SIN3 transcription regulator family member A (SIN3A) in Bos taurus [F1MTR3]

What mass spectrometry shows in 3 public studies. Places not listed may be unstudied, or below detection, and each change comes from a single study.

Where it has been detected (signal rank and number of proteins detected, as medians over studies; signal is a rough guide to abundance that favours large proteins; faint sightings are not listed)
peripheral blood lymphocytes — no. 1300 of 1900 (1 study)
testis — no. 2400 of 4400 (1 study)
MDBK cells — no. 2000 of 3100 (1 study)
MDBK cells (Bos taurus with Caprine alphaherpesvirus 1) — no. 2100 of 3100 (1 study)